## PPFIBP1 – Uncharacterized protein in Cavia porcellus

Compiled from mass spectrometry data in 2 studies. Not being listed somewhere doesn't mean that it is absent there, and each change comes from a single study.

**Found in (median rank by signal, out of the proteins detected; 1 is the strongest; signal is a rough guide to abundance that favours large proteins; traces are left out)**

* choroid [rank 750 of 6700 (1 study)]
* sclera [rank 1000 of 6100 (1 study)]

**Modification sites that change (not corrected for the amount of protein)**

* S1001 phosphorylation (XP_013004798.1): aortic constriction plus isoproterenol heart failure vs sham control, in left ventricle free wall of guinea pig hearts: 1.4x lower (n=4)